## Adult day 10 versus day 5 single Caenorhabditis elegans hermaphrodites (1 to 339 of 678)

Single whole hermaphrodites at adult day 10 were compared with animals at day 5, covering the mid- to late-life stage after reproduction has largely ended. Each animal was measured separately by label-free proteomics; individual old worms are known to diverge increasingly from one another in this period.

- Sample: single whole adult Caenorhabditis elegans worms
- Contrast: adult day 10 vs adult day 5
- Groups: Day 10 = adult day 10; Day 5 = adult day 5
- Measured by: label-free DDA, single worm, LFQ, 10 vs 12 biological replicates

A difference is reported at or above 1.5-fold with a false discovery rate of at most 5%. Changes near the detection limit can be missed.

Of 2646 proteins compared, 352 were higher and 326 lower in “Day 10” than in “Day 5”.

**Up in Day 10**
gene	protein_id	description	fold	same_direction_in
ppw-2	Q9N585	Piwi-like protein	15-fold	10/10
ssp-35	Q20815	MSP domain-containing protein	8.6-fold	9/9
CELE_T10E9.4	O01600	DX domain-containing protein	8.4-fold	10/10
CELE_T05E12.3	Q9XUR6	BTB domain-containing protein	5.6-fold	10/10
lys-7	O16202	Lysozyme-like protein 7	5.5-fold	10/10
CELE_T12D8.5	O45783	Secreted protein	5.5-fold	10/10
C08A9.10	Q27GT6	DUF19 domain-containing protein	4.8-fold	10/10
hpo-32	P91017	Remorin_C domain-containing protein	4.7-fold	10/10
hil-4	O17536	Histone H1.4	4.7-fold	7/7
F32A5.4	Q19948	Uncharacterized protein F32A5.4	4.7-fold	9/9
CELE_ZC373.2	Q23258	Secreted protein	4.7-fold	10/10
ttr-54	Q22499	TransThyretin-Related family domain	4.6-fold	10/10
cnc-6	Q9N3V6	CaeNaCin (Caenorhabditis bacteriocin)	4.5-fold	10/10
C25E10.8	Q18157	TIL domain-containing protein	4.5-fold	10/10
ant-1.3	G5EFW8	ADP/ATP translocase	4.5-fold	10/10
rmd-3	Q17510	Regulator of Microtubule Dynamics	4.4-fold	10/10
tag-10	A0A131MBC3	DPPIV_N domain-containing protein	4.3-fold	8/8
CELE_K06G5.1	Q9XUT9	VWFA domain-containing protein	4.3-fold	10/10
hsp-16.1/hsp-16.2	P34696	Heat shock protein Hsp-16.1/Hsp-16.11	4.2-fold	9/9
nsph-3.2	Q17633	Nematode Specific Peptide family	4.2-fold	10/10
pinn-4	Q9NAF9	Peptidyl-prolyl cis-trans isomerase	4-fold	9/9
C53B7.2	Q18805	TIL domain-containing protein	4-fold	10/10
CELE_Y69A2AL.2	Q3V5J7	Phospholipase A2	3.9-fold	7/7
glh-4	O76743	ATP-dependent RNA helicase glh-4	3.9-fold	10/10
CELE_Y38H8A.3	O62426	Protein kinase domain-containing protein	3.8-fold	10/10
gsp-4	P91420	Serine/threonine-protein phosphatase PP1-delta	3.8-fold	10/10
C01B10.6	V6CLC8	EGF-like domain-containing protein	3.6-fold	9/9
hil-5	O01833	Histone H1.5	3.6-fold	10/10
CELE_W05H9.1	Q23179	Lysosome-Related Organelle protein	3.6-fold	10/10
ssp-34	Q23246	Sperm-specific class P protein 34	3.5-fold	8/9
C37A5.3	D3YT89	FIP (Fungus-Induced Protein) Related	3.5-fold	10/10
ZK1320.2	Q09364	Uncharacterized protein ZK1320.2	3.5-fold	10/10
prg-1	P90786	Piwi-like protein	3.4-fold	10/10
spp-2	Q8MPX7	Saposin B-type domain-containing protein	3.4-fold	10/10
his-74	Q27532	Histone H3.3-like type 2	3.4-fold	10/10
C49C3.4	Q9XUF9	EGF-like domain-containing protein	3.4-fold	10/10
tram-1	Q9U3P5	Translocating chain-associated membrane protein	3.4-fold	4/4
CELE_F54F7.3	Q20790	DUF19 domain-containing protein	3.4-fold	10/10
ttr-45	Q2EEM8	TransThyretin-Related family domain	3.3-fold	10/10
ttr-51	O62289	TransThyretin-Related family domain	3.3-fold	8/10
clec-146	B7WNB3	C-type lectin domain-containing protein	3.3-fold	10/10
CELE_Y59E9AR.1	G5EBJ8	Major sperm protein	3.2-fold	10/10
msd-2	G5EEJ7	MSP domain-containing protein	3.2-fold	8/9
nsph-4.2	G5ECF8	Nematode Specific Peptide family	3.2-fold	10/10
spt-16	Q9N5R9	FACT complex subunit spt-16	3.2-fold	10/10
CELE_Y37D8A.19	Q9XWU9	Secreted protein	3.2-fold	10/10
cyk-7	P34325	Cytokinesis defective protein 7	3.1-fold	10/10
CELE_M01H9.3	A5HU95	Expressed conserved protein	3-fold	5/5
immt-2	Q9XXN2	MICOS complex subunit MIC60-2	3-fold	10/10
R04B3.2	Q21697	Putative N(4)-(beta-N-acetylglucosaminyl)-L-asparaginase	3-fold	7/7
CELE_H34I24.2	O76672	CUB domain-containing protein	3-fold	9/9
CELE_ZK813.7	A5HU91	Neuropeptide-Like Protein	3-fold	8/8
CELE_Y62H9A.5	Q9XWS6	Conserved secreted protein	3-fold	10/10
ule-5	Q9XWT3	Uterine Lumin Expressed/locailized	3-fold	10/10
F08B12.4	Q19191	Uncharacterized protein F08B12.4	2.9-fold	8/10
spp-14	Q2XN18	Saposin B-type domain-containing protein	2.9-fold	10/10
CELE_ZK813.3	Q23604	FIP (Fungus-Induced Protein) Related	2.9-fold	10/10
ule-1	O01780	Uterine Lumin Expressed/locailized	2.9-fold	10/10
C44B7.5	Q18594	Uncharacterized protein C44B7.5	2.9-fold	9/10
exos-1	Q9XXD2	Exosome complex component CSL4 homolog	2.8-fold	7/8
htp-1	Q20305	HORMA domain-containing protein	2.8-fold	10/10
nas-20	Q22396	Zinc metalloproteinase nas-20	2.8-fold	3/3
dao-2	Q86LS4	DB domain-containing protein	2.8-fold	7/7
B0238.11	O16487	HMG box domain-containing protein	2.8-fold	9/9
T28D9.1	Q10020	Uncharacterized protein T28D9.1	2.8-fold	10/10
CELE_F54D5.3	Q20769	NIM-2 protein	2.8-fold	10/10
ssp-9	Q23058	Sperm-specific class P protein 9/11	2.8-fold	10/10
CELE_Y43F8B.11	Q9XWY1	DUF19 domain-containing protein	2.7-fold	8/9
ora-1	O45098	Onchocerca Related Antigen family	2.6-fold	2/2
cec-5	Q19973	Chromo domain-containing protein	2.5-fold	9/9
tth-1	O17389	Thymosin beta	2.5-fold	10/10
scav-3	Q9XTT3	SCAVenger receptor (CD36 family) related	2.5-fold	10/10
CELE_Y110A7A.15	H2KZ41	Similarity	2.5-fold	10/10
CELE_T23B12.8	G5EEJ3	Cys_knot domain-containing protein	2.5-fold	7/7
CELE_F17E9.4	O61522	TransThyretin-Related family domain	2.4-fold	9/9
nasp-1	Q17886	Protein NASP homolog 1	2.4-fold	10/10
C27B7.5	Q18244	CCHC-type domain-containing protein	2.4-fold	10/10
CELE_D1054.10	Q18943	DUF1525 domain-containing protein	2.4-fold	10/10
col-98	O17805	Col_cuticle_N domain-containing protein	2.4-fold	5/6
ttr-32	Q95Y92	TransThyretin-Related family domain	2.4-fold	6/6
msp-77	Q9TVW5	Major sperm protein 77/79	2.4-fold	8/8
tep-1	O46015	TEP (ThiolEster containing Protein)	2.4-fold	8/10
mcm-4	Q95XQ8	DNA replication licensing factor mcm-4	2.3-fold	10/10
hmg-1.1	G5EFV4	HMG box domain-containing protein	2.3-fold	10/10
hrde-1	Q09249	Argonaute protein hrde-1	2.3-fold	10/10
nola-3	Q9XVR8	Putative H/ACA ribonucleoprotein complex subunit 3	2.3-fold	10/10
CELE_K07A1.6	P90911	TIL domain-containing protein	2.3-fold	10/10
CELE_T07C4.3	Q9U376	ANK_REP_REGION domain-containing protein	2.3-fold	10/10
obr-4	O01686	Oxysterol-binding protein	2.3-fold	9/9
B0272.4	P41942	Uncharacterized protein B0272.4	2.2-fold	8/10
CELE_Y62H9A.3	Q9XWT5	Candidate secreted effector protein	2.2-fold	10/10
C08F11.12/Y45F10C.2	Q9U3R0	UPF0375 protein C08F11.12	2.2-fold	10/10
pqn-53	Q21793	Prion-like-(Q/N-rich)-domain-bearing protein	2.2-fold	7/7
mrg-1	A7DTF0	Mortality factor related protein 1	2.2-fold	9/10
CELE_VC5.2	Q9TYU4	Laminin EGF-like domain-containing protein	2.2-fold	6/6
cpt-1	Q9U2F2	Carnitine O-palmitoyltransferase	2.2-fold	10/10
emr-1	O01971	Emerin homolog 1	2.2-fold	10/10
clec-223	O17562	C-type LECtin	2.2-fold	9/10
lntl-1	H2KYP1	LIN-24 (Twenty-four) Like	2.2-fold	10/10
C04F12.1	Q9XVF1	Piwi domain-containing protein	2.2-fold	10/10
dhrs-4	G5EGA6	Dehydrogenase/reductase SDR family member 4	2.2-fold	10/10
rab-8	G5EFC1	RAB family	2.2-fold	8/8
CELE_F13D12.5	Q19393	Transmembrane protein	2.1-fold	10/10
CELE_ZK858.6	Q7YTF9	Transmembrane 9 superfamily member	2.1-fold	10/10
CELE_T19B10.2	Q22562	DUF19 domain-containing protein	2.1-fold	10/10
mcm-3	Q9XVR7	DNA replication licensing factor MCM3	2.1-fold	9/10
CELE_K09G1.1	Q9XVL1	MARVEL domain-containing protein	2.1-fold	10/10
CELE_F08F1.4	A0A4V0IJ83	C6 domain-containing protein	2.1-fold	10/10
dkc-1	O17919	Putative H/ACA ribonucleoprotein complex subunit 4	2.1-fold	10/10
hcp-2	Q22257	HoloCentric chromosome binding Protein	2.1-fold	9/9
ngp-1	Q9U365	Nucleolar GTP-binding protein 2	2.1-fold	10/10
CELE_Y54G11A.3	Q9XVZ6	RNA helicase	2.1-fold	10/10
ttr-33	Q8I7H9	Transthyretin-like protein 33	2.1-fold	9/9
cle-1	G5EDQ4	CLE-1C protein	2.1-fold	10/10
CELE_ZK822.2	Q23614	DUF148 domain-containing protein	2.1-fold	9/10
hmg-3	O01683	FACT complex subunit ssrp1-B	2.1-fold	10/10
ani-1	Q9XTT4	Anillin-like protein 1	2.1-fold	10/10
ttr-3	P34499	Transthyretin-like protein 3	2.1-fold	5/6
ttr-30	Q22341	TransThyretin-Related family domain	2.1-fold	10/10
ZK512.7	P34645	Uncharacterized protein ZK512.7	2-fold	10/10
asg-1	P90921	Probable ATP synthase subunit g 1, mitochondrial	2-fold	9/10
tpxl-1	Q8WSN6	TPX2 (Targeting Protein for Xenopus Klp2)-Like	2-fold	7/7
dur-1	Q95ZV0	Dauer Up-Regulated	2-fold	10/10
trap-3	Q95XS1	Signal sequence receptor subunit gamma	2-fold	2/2
rpb-8	Q19826	Probable DNA-directed RNA polymerases I, II, and III subunit RPABC3	2-fold	10/10
CELE_F08D12.7	P91230	T20D4.11-like domain-containing protein	2-fold	7/8
his-11/his-4/his-48/…	P04255	Histone H2B 1	2-fold	10/10
nsph-3.1	Q9XW38	Nematode Specific Peptide family	2-fold	10/10
cpr-4	P43508	Cathepsin B-like cysteine proteinase 4	2-fold	6/8
metl-1	Q23126	tRNA (guanine-N(7)-)-methyltransferase	2-fold	3/3
deps-1	Q9N303	P-granule-associated protein deps-1	2-fold	7/8
gcp-2.1	P91406	Glutamate carboxypeptidase 2 homolog	2-fold	10/10
F44E2.8	P34438	Uncharacterized protein F44E2.8	2-fold	10/10
CELE_H01G02.1	E3W759	Apple domain-containing protein	2-fold	9/9
snr-4	Q18786	Probable small nuclear ribonucleoprotein Sm D2	2-fold	10/10
ule-2	Q067X2	Uterine Lumin Expressed/locailized	2-fold	10/10
Y73F4A.1	Q9XWC2	DOMON domain-containing protein Y73F4A.1	2-fold	9/10
sao-1	C6KRN1	Suppressor of aph-1	2-fold	10/10
CELE_K08D9.9	L8EC28	FIP (Fungus-Induced Protein) Related	1.9-fold	6/7
CELE_D1086.11	C6KRN4	DUF19 domain-containing protein	1.9-fold	8/10
faah-2	Q17447	Amidase domain-containing protein	1.9-fold	6/7
nas-11	Q21432	Zinc metalloproteinase nas-11	1.9-fold	9/10
CELE_Y62H9A.4	Q9XWT4	DUF4362 domain-containing protein	1.9-fold	10/10
ppm-1.G	P49595	Protein phosphatase ppm-1.G	1.9-fold	10/10
CELE_H14E04.2	H2L0A4	Winged helix-turn-helix domain-containing protein	1.9-fold	10/10
rbm-34	Q95QL3	RNA Binding Motif protein homolog	1.9-fold	9/10
tspo-1	B3WFW9	TranSlocator PrOtein homolog	1.9-fold	10/10
dig-1	Q09165	Mesocentin	1.9-fold	10/10
cmtr-1	Q9NAA5	Cap-specific mRNA (nucleoside-2'-O-)-methyltransferase 1	1.9-fold	8/9
him-3	G5EBG0	HORMA domain-containing protein	1.9-fold	9/10

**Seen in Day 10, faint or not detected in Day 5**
symbol	accession	description	replicates_detected
rha-1	Q22307	ATP-dependent RNA helicase A	8/10
rbm-39	Q8MXS6	RNA Binding Motif protein homolog	9/10
mre-11	Q23255	Double-strand break repair protein mre-11	8/10
spp-9	Q22776	Saposin B-type domain-containing protein	9/10
gsto-3	O17234	GST N-terminal domain-containing protein	9/10
ssp-10/ssp-19	Q21289	Sperm-specific class P protein 10	9/10
ssp-16	P91499	Sperm-specific class P protein 16	9/10
mut-7	P34607	Exonuclease mut-7	9/10
T28D9.4	Q10023	Uncharacterized protein T28D9.4	8/10
CELE_F53B6.4	I2HA90	Major sperm protein	8/10
romo-1	Q93511	Protein MGR2 homolog	8/10
cest-4	O45083	COesterase domain-containing protein	9/10
spp-12	Q9XVI5	Saposin B-type domain-containing protein	9/10
CELE_F35G2.1	Q20063	Sulfhydryl oxidase	9/10
CELE_K01H12.4	Q21105	Breast cancer type 2 susceptibility protein homolog	8/10
hmg-5	Q94234	HMG box-containing protein 5	8/10
C17G10.1	Q09973	uS12 prolyl 3-hydroxylase	9/10
cpr-1	P25807	Gut-specific cysteine proteinase	8/10
mpst-4	P91247	Putative thiosulfate sulfurtransferase mpst-4	8/10
CELE_F21H7.5	O45386	Major sperm protein	8/10
rpb-7	Q9N3C9	DNA-directed RNA polymerase II subunit RPB7	8/10
scc-3	Q19555	Cohesin subunit scc-3	8/10
syp-1	G5EGS8	Synaptonemal complex protein SYP-1	8/10
spe-15	Q9TZI9	Myosin motor domain-containing protein	9/10
CELE_F36H12.10	Q9TZQ1	Tyrosine-protein phosphatase	10/10
rmd-6	Q966G0	Regulator of Microtubule Dynamics	10/10
drh-3	Q93413	Dicer Related Helicase	8/10
ekl-1	Q19731	Tudor domain-containing protein	8/10
paf-2	Q22943	Platelet-activating factor acetylhydrolase homolog 2	9/10
unc-59	Q9U334	Septin	9/10
smrd-1	G5EDG2	SWI/SNF-related matrix-associated actin-dependent regulator of chromatin subfamily A containing DEAD/H box 1 homolog	9/10

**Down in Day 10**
symbol	accession	protein	fold	same_direction_in
K12H4.7	P34528	Putative serine protease K12H4.7	14-fold	2/2
asp-13	Q22972	Peptidase A1 domain-containing protein	9.4-fold	4/4
pud-3	G5EEV5	5C820	9-fold	6/6
C30G12.2	Q09486	DeHydrogenases, Short chain	8.3-fold	4/4
dct-18	O62277	DAF-16/FOXO Controlled, germline Tumor affecting	8.3-fold	9/9
CELE_F28H7.3	Q19891	Lipase_3 domain-containing protein	7.8-fold	2/2
asp-1	G5EEI4	Aspartic protease 1	7.2-fold	10/10
pmt-1	Q23552	Phosphoethanolamine N-methyltransferase 1	6.8-fold	5/5
atic-1	Q95QQ4	AICAR transformylase/inosine monophosphate cyclohydrolase	5.4-fold	7/7
pud-2.1	G5EBF3	Protein Up-regulated in Daf-2(Gf)	5.3-fold	10/10
lec-9	G5EC10	Galectin	5.1-fold	10/10
catp-3	O16331	Cation_ATPase_N domain-containing protein	5.1-fold	10/10
sur-5	Q21166	Acetoacetyl-CoA synthetase	4.7-fold	2/2
pat-10	G5EF37	Paralysed Arrest at Two-fold	4.5-fold	10/10
ivns-1	Q21854	BTB domain-containing protein	4.4-fold	8/8
R102.4	Q21890	Uncharacterized protein R102.4	4.2-fold	7/7
hphd-1	Q9U2M4	Hydroxyacid-oxoacid transhydrogenase, mitochondrial	4.2-fold	10/10
CELE_F25B4.8	Q8MNR9	CENP-V/GFA domain-containing protein	4.2-fold	6/6
acs-5	Q9XWD1	Arachidonate--CoA ligase	4.1-fold	8/8
C01G10.9	Q93169	Methylthioribose-1-phosphate isomerase	4.1-fold	2/2
pud-1.2	G5EET8	PUD1_2 domain-containing protein	4.1-fold	10/10
msra-1	O02089	Peptide-methionine (S)-S-oxide reductase	4-fold	10/10
tdo-2	Q09474	Tryptophan 2,3-dioxygenase	4-fold	8/8
lys-4	Q20964	LYSozyme	3.8-fold	7/7
asp-5	O01532	Peptidase A1 domain-containing protein	3.7-fold	10/10
pmt-2	Q22993	Phosphoethanolamine N-methyltransferase 2	3.7-fold	10/10
gst-10	Q9N4X8	Glutathione S-transferase P 10	3.7-fold	10/10
asp-2	Q86NE0	Peptidase A1 domain-containing protein	3.7-fold	10/10
bcat-1	P54688	Branched-chain-amino-acid aminotransferase, cytosolic	3.5-fold	2/2
cat-4	Q19980	GTP cyclohydrolase 1	3.5-fold	5/5
lec-6	Q9N384	Galectin	3.4-fold	10/10
fat-2	G5EGA5	Delta(12) fatty acid desaturase fat-2	3.3-fold	4/4
idh-1	H9G2T4	Isocitrate dehydrogenase	3.3-fold	10/10
dct-16	Q9XX57	DAF-16/FOXO Controlled, germline Tumor affecting	3.3-fold	10/10
gst-13	Q22814	Glutathione S-Transferase	3.3-fold	5/5
nspc-18	Q8MQ91	Nematode Specific Peptide family, group C	3.3-fold	2/2
pod-2	H2L0M0	Acetyl-CoA carboxylase	3.3-fold	10/10
acdh-1	H2KZG6	Acyl CoA DeHydrogenase	3.3-fold	10/10
semo-1	Q9XXF9	SELENBP1 ortholog with Methanethiol Oxidase activity	3.2-fold	9/9
txdc-12.2	Q9N5S7	ThioredoXin Domain Containing protein homolog	3.2-fold	9/9
alh-12	Q7Z1Q3	Aldedh domain-containing protein	3.2-fold	10/10
cth-2	P55216	Putative cystathionine gamma-lyase 2	3.1-fold	10/10
CELE_M02H5.8	A0A0K3AVS5	30S ribosomal protein S15	3.1-fold	5/5
irg-3	A0A0M7REP5	Infection Response protein	3.1-fold	2/2
cbl-1	O02215	Gamma-cystathionase	3.1-fold	7/7
gst-26	Q9NAB4	Glutathione S-Transferase	3.1-fold	9/9
lbp-7	O02323	Fatty acid-binding protein homolog 7	3.1-fold	8/8
ugt-62	Q21603	UDP-glucuronosyltransferase	3.1-fold	10/10
CELE_K01C8.1	Q21080	Threonine ammonia-lyase	3-fold	4/4
dsc-4	G5ECG7	Microsomal triglyceride transfer protein homolog	3-fold	8/8
gst-42	Q18938	Probable maleylacetoacetate isomerase	2.9-fold	10/10
cdd-1	Q22922	Cytidine deaminase	2.9-fold	2/2
dpyd-1	Q18164	Dihydropyrimidine dehydrogenase [NADP(+)]	2.9-fold	10/10
Y43F8C.13	Q9XWN7	Nucleoside hydrolase	2.9-fold	10/10
txdc-12.1	Q9NA78	Thioredoxin domain-containing protein	2.9-fold	7/7
CELE_VF13D12L.3	G5EDW8	Malate dehydrogenase	2.9-fold	10/10
hpd-1	Q22633	4-hydroxyphenylpyruvate dioxygenase	2.8-fold	10/10
let-70	P35129	Ubiquitin-conjugating enzyme E2 2	2.8-fold	8/8
pes-9	O18000	M20_dimer domain-containing protein	2.8-fold	10/10
C29F7.3	O17622	UMP-CMP kinase 1	2.8-fold	10/10
spds-1	G5EFG3	PABS domain-containing protein	2.8-fold	8/8
grd-3	Q9TYW7	Ground-like domain-containing protein	2.8-fold	10/10
T03F6.3	Q9XVJ2	Glucosamine-6-phosphate deaminase	2.7-fold	10/10
gln-3	Q9U307	Glutamine synthetase	2.7-fold	10/10
clec-1	Q22966	C-type lectin domain-containing protein	2.7-fold	10/10
CELE_ZK6.11	Q6EZG8	CUB_2 domain-containing protein	2.6-fold	8/8
cysl-3	O01592	Cysteine synthase 3	2.6-fold	9/9
ampd-1	H2KZ18	AMP deaminase	2.6-fold	10/10
cytb-5.1	Q93315	Cytochrome b5 heme-binding domain-containing protein	2.6-fold	10/10
nduo-5	P24896	NADH-ubiquinone oxidoreductase chain 5	2.6-fold	5/5
sams-1	O17680	Probable S-adenosylmethionine synthase 1	2.6-fold	10/10
paic-1	Q10457	Probable multifunctional protein ADE2	2.6-fold	7/7
let-767	Q09517	Very-long-chain 3-oxooacyl-coA reductase let-767	2.6-fold	10/10
acs-19	Q65ZB8	Acetyl-coenzyme A synthetase	2.6-fold	6/6
CELE_F09C8.1	O01300	Lipase_GDSL domain-containing protein	2.5-fold	3/3
ucr-2.1	G5ED31	Ubiquinol-Cytochrome c oxidoReductase complex	2.5-fold	10/10
cdr-6	G5EET3	CaDmium Responsive	2.5-fold	10/10
cyn-6	P52014	Peptidyl-prolyl cis-trans isomerase 6	2.5-fold	6/6
cest-25	Q9BL43	COesterase domain-containing protein	2.5-fold	10/10
lron-7	H2L0D5	LRRCT domain-containing protein	2.5-fold	7/7
adk-1	Q93934	Adenosine kinase	2.4-fold	10/10
C01B10.11	Q3Y3Z9	DUF7596 domain-containing protein	2.4-fold	8/8
exc-15	Q22352	Aldo_ket_red domain-containing protein	2.4-fold	10/10
ldp-1	Q9GZE9	Lipid droplet localized protein	2.4-fold	10/10
fkb-3	O16309	Peptidylprolyl isomerase	2.4-fold	5/5
pah-1	P90925	Phenylalanine-4-hydroxylase	2.4-fold	10/10
asp-3	P55956	Aspartic protease 3	2.3-fold	9/10
C07D8.6	P91020	Aldo_ket_red domain-containing protein	2.3-fold	10/10
ugt-46	Q10941	Putative UDP-glucuronosyltransferase ugt-46	2.3-fold	6/6
vha-6	G5EGP4	V-type proton ATPase 116 kDa subunit a 3	2.3-fold	10/10
mel-32	P50432	Serine hydroxymethyltransferase	2.3-fold	10/10
mthf-1	Q17693	Probable methylenetetrahydrofolate reductase (NADPH)	2.3-fold	9/10
aco-1	Q23500	Cytoplasmic aconitate hydratase	2.3-fold	10/10
del-6	Q8MPW1	DEgenerin Like	2.3-fold	3/3
acl-1	Q93841	Putative 1-acyl-sn-glycerol-3-phosphate acyltransferase acl-1	2.3-fold	9/9
gst-4	Q21355	Glutathione S-transferase 4	2.2-fold	10/10
C05D2.8	O45136	DUF3598 domain-containing protein	2.2-fold	5/5
ptps-1	O02058	Putative 6-pyruvoyl tetrahydrobiopterin synthase	2.2-fold	7/7
CELE_R06C1.4	O62337	RRM domain-containing protein	2.2-fold	5/6
hrg-10	Q9U1Q8	Heme Responsive protein	2.2-fold	4/4
pyk-2	D3YT36	Pyruvate kinase	2.2-fold	10/10
acp-6	Q9GUF2	ACid Phosphatase family	2.2-fold	10/10
gst-27	Q9NAB3	Glutathione S-Transferase	2.2-fold	7/8
glb-1	P30627	Globin-like protein	2.2-fold	10/10
CELE_F20G2.2	Q93545	DeHydrogenases, Short chain	2.1-fold	10/10
CELE_T13F3.6	O18089	DUF19 domain-containing protein	2.1-fold	10/10
hprt-1	Q9NF11	Hypoxanthine phosphoribosyltransferase	2.1-fold	10/10
spl-1	Q9Y194	Sphingosine-1-phosphate lyase	2.1-fold	10/10
dhs-25	Q19246	DeHydrogenases, Short chain	2.1-fold	10/10
hach-1	Q8MNT7	3-hydroxyisobutyryl-CoA hydrolase, mitochondrial	2.1-fold	10/10
CELE_Y43F4B.5	O45934	Phosphoglucomutase-2	2.1-fold	10/10
CELE_Y71H10B.1	Q95X21	Cytosolic purine 5'-nucleotidase	2.1-fold	10/10
CELE_ZK1055.7	O76449	Protein F37C4.5	2.1-fold	10/10
rla-2	Q9U1X9	60S acidic ribosomal protein P2	2.1-fold	10/10
yop-1	Q9N4G8	Receptor expression-enhancing protein	2.1-fold	10/10
CELE_Y111B2A.3	Q9NEM5	Helicase sen1	2.1-fold	7/7
ugt-12	O01614	Glucuronosyltransferase	2.1-fold	6/6
got-2.2	Q17994	Aspartate aminotransferase	2.1-fold	10/10
CELE_ZK228.3	O46009	Acetyltransf_18 domain-containing protein	2.1-fold	10/10
apy-1	Q19202	Apyrase apy-1	2.1-fold	10/10
fah-1	Q94272	Fumarylacetoacetase	2.1-fold	10/10
gst-28	Q9NAB2	Glutathione S-Transferase	2.1-fold	6/6
CELE_F54D5.12	G5EE46	FAD-binding PCMH-type domain-containing protein	2.1-fold	10/10
mpst-3	Q9XTW9	Sulfurtransferase	2-fold	2/2
acly-1	P53585	Probable ATP-citrate synthase	2-fold	10/10
tkt-1	O17759	Transket_pyr domain-containing protein	2-fold	10/10
CELE_Y105C5B.5	Q9U315	DUF4440 domain-containing protein	2-fold	7/7
gcsh-1	O62122	Glycine cleavage system H protein	2-fold	9/9
pygl-1	Q86NC1	Alpha-1,4 glucan phosphorylase	2-fold	10/10
lbp-5	O01814	Fatty acid-binding protein homolog 5	2-fold	10/10
hgo-1	Q9Y041	Homogentisate 1,2-dioxygenase	2-fold	10/10
pck-1	O44906	Phosphoenolpyruvate carboxykinase (GTP)	2-fold	10/10
idhg-2	Q95YD8	Isocitrate dehydrogenase	2-fold	8/8
ctsa-2	Q94269	Carboxypeptidase	2-fold	10/10
csq-1	Q20203	Calsequestrin	2-fold	10/10
alh-8	P52713	Probable methylmalonate-semialdehyde/malonate-semialdehyde dehydrogenase [acylating], mitochondrial	2-fold	10/10
dylt-1	Q19416	DYnein Light chain (Tctex type)	2-fold	10/10
dpy-18	Q10576	Prolyl 4-hydroxylase subunit alpha-1	2-fold	10/10
CELE_Y54E10BR.4	Q9N3D3	RNA-binding protein NOB1	2-fold	7/7
CELE_F10A3.17	A7LPJ5	FTH domain-containing protein	2-fold	6/6
tba-4	G5EDD4	Tubulin alpha chain	2-fold	10/10
cpr-9	Q20950	Pept_C1 domain-containing protein	2-fold	9/9
Y51H4A.7	Q9NAE2	Probable urocanate hydratase	2-fold	8/8
F09B12.3	O62146	Putative phospholipase B-like 2	2-fold	10/10
eef-1B.1	P34460	Probable elongation factor 1-beta/1-delta 1	2-fold	10/10
CELE_T02G5.7	Q22101	Acetyl-CoA C-acetyltransferase	2-fold	10/10
sptl-1	P91079	Serine palmitoyltransferase 1	2-fold	10/10
ech-6	P34559	Probable enoyl-CoA hydratase, mitochondrial	2-fold	10/10
ckc-1	Q86MJ6	Choline Kinase C	1.9-fold	5/5
col-106	Q8MXT6	Col_cuticle_N domain-containing protein	1.9-fold	6/7

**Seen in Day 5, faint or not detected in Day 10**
gene_name	accession	name	replicates_detected
his-3	P09588	Histone H2A	10/12
col-181	Q2XN04	Col_cuticle_N domain-containing protein	11/12
xdh-1	O17892	Xanthine dehydrogenase	12/12
pept-1	Q21219	Peptide transporter family 1	12/12
otub-1	Q9XVR6	Ubiquitin thioesterase otubain-like	12/12
col-119	Q18799	Col_cuticle_N domain-containing protein	12/12
CELE_R07E4.3	Q21817	Complex III subunit 8	12/12
spp-17	Q8WSN3	Saposin B-type domain-containing protein	10/12

Intestinal enzymes and lysosomal aspartic proteases (asp-1, asp-2, asp-5, asp-13) and pud proteins are lower at day 10. Histone H1 variants, germline RNA helicases (glh-1, glh-4), ppw-2 and several sperm proteins are higher, a change that varies considerably between individual old worms.